Drosophila melanogaster DppIII (Dipeptidyl peptidase 3)

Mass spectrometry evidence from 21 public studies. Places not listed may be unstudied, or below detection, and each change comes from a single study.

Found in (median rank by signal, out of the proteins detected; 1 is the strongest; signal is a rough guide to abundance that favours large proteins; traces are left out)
testis: #110 of 5700 (1 study)
preblastoderm embryo extract: #78 of 2500 (1 study)
S2R+ cells: #180 of 4200 (1 study)
S2 cells (Drosophila melanogaster with Cricket paralysis virus): #110 of 1400 (1 study)
S2 cells: #110 of 1400 (1 study)
embryo: #120 of 1600 (1 study)
midgut: #140 of 1400 (3 studies, 120 to 360)
prepupa: #320 of 6900 (1 study)
larva: #310 of 5100 (2 studies, 270 to 340)
flight muscle: #350 of 2200 (1 study)
whole body: #420 of 3100 (3 studies, 210 to 670)
head: #580 of 4600 (4 studies, 220 to 1000)
trachea: #240 of 700 (1 study)
male accessory gland: #530 of 1500 (1 study)

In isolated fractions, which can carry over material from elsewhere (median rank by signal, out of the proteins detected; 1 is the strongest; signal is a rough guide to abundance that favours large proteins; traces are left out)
L2-4 cells, cytoplasm: #180 of 3300 (1 study)
L2-4 cells, membranes: #270 of 3900 (1 study)
L2-4 cells, soluble nuclear extract: #320 of 3800 (1 study)
L2-4 cells, chromatin: #330 of 3400 (1 study)
brain, mitochondria: #360 of 2000 (1 study)
L2-4 cells, final pellet: #890 of 3300 (1 study)

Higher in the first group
dissected guts of adult female Drosophila melanogaster | P. entomophila infection (16 h) vs uninfected | 1.8-fold (n=5)